== Chlamydomonas reinhardtii Nitrogen regulatory protein PII (CHLRE_07g357350v5) ==

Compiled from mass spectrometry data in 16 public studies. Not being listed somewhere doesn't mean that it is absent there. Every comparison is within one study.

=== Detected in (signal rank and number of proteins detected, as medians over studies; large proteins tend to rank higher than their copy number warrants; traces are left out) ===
cultured cells	no. 610 of 2400 (14 studies, middle half 470 to 680)

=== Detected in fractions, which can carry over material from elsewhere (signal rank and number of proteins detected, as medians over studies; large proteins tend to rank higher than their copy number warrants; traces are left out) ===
cultured cells, thylakoids	no. 540 of 2200 (1 study)

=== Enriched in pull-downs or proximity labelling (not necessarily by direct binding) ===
HA-tagged uS3 pull-down (chloramphenicol) vs wild-type untagged control pull-down [anti-HA pull-downs from Chlamydomonas reinhardtii cells]: 9.3-fold (n=3)